# Bst1 – ADP-ribosyl cyclase/cyclic ADP-ribose hydrolase 2, Rattus norvegicus

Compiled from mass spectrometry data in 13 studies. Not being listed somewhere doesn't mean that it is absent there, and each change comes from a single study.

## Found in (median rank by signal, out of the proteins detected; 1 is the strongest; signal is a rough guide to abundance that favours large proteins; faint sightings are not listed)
intestinal fluid: rank 280 of 480 (1 study)
bone marrow mesenchymal stromal cells: rank 1100 of 7300 (1 study)
biotube graft: rank 700 of 1600 (1 study)
NR8383 macrophages: rank 900 of 1300 (1 study)
lung: rank 2100 of 5100 (3 studies, 1200 to 2600)
NR8383 cells: rank 2400 of 6000 (1 study)
heart: rank 2100 of 4200 (3 studies, 1100 to 2800)
kidney: rank 3500 of 5100 (1 study)

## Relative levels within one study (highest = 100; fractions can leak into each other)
microvascular fragment spheroids 100, angiotumoroids 67, tumor cell spheroids 28

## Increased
angiotumoroid (tumor cells plus microvascular fragments) vs tumor cell spheroid, in angiotumoroids of primary rat breast tumor cells co-cultured with adipose-derived microvascular fragments in low-attachment culture vs spheroids of primary rat breast tumor cells grown in low-attachment culture: 2.4-fold (n=4)

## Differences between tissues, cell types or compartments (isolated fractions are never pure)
C6 glioma cells vs astrocytes, in Rattus norvegicus: quantified only in Astrocytes alone (n=11)
lung vs kidney, in Rattus norvegicus: 1.9-fold higher (n=4)